**PPP1R2 (Protein phosphatase inhibitor 2) in Equus caballus**

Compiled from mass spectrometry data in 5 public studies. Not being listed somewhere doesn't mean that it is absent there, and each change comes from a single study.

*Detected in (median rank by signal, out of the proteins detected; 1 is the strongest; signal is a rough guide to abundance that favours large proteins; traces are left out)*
  left atrium — rank 740 of 3100 (3 studies, 520 to 1300)
  right atrium — rank 840 of 3900 (2 studies, 620 to 1100)
  left ventricle — rank 880 of 3600 (2 studies, 620 to 1200)
  right ventricle — rank 1100 of 4600 (1 study)
  superficial digital flexor tendon — rank 1500 of 4600 (1 study)
  common digital extensor tendon — rank 1600 of 3800 (1 study)
  deep digital flexor tendon — rank 1600 of 3900 (1 study)
  myofibroblasts — rank 1800 of 3200 (1 study)